**GLYMA_07G180100 – acetyl-CoA C-acyltransferase, Glycine max**

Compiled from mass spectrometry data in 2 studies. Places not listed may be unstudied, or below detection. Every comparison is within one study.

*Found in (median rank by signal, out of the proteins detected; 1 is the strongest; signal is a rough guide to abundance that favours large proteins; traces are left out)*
root: #630 of 5500 (1 study)
leaf: #450 of 850 (1 study)
leaf (Glycine max with Tetranychus urticae): #490 of 840 (1 study)